## Proteins captured from human SH-SY5Y cell extract by phosphonate-S65 NEDD8 versus unmodified NEDD8

NEDD8 is a ubiquitin-like protein best known for activating cullin-RING ubiquitin ligases, and like ubiquitin it can be phosphorylated at serine 65, for example by the kinase PINK1. Here, Strep-tagged NEDD8 carrying a non-hydrolyzable phosphonate mimic of phosphoserine 65 was immobilised and incubated with whole-cell extract from the human neuroblastoma line SH-SY5Y. Bound proteins were compared by label-free mass spectrometry with those captured by unmodified NEDD8. The phosphonate mimic was made by genetic code expansion and, unlike natural phosphoserine, resists phosphatases in the extract.

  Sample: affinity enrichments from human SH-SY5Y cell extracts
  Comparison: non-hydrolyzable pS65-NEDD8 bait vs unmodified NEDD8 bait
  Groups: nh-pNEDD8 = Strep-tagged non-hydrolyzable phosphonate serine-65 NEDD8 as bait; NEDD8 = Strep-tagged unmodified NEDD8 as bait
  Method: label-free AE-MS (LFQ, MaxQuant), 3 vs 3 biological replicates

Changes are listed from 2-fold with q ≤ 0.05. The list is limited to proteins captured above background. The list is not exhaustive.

Of 807 proteins compared, none was higher and 3 lower in “nh-pNEDD8” than in “NEDD8”.

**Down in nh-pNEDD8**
  USP3; 94x, 3/3 agree
  OTUB1; 40x, 3/3 agree
  USP5; 8.2x, 3/3 agree

The proteins that passed the test for weaker binding to the phosphomimetic bait are all deubiquitinases (USP3, USP5 and OTUB1), which suggests that the S65 modification weakens recognition by ubiquitin-binding enzymes. Binding in a crude extract can be indirect, through complexes or through other partners of the bait.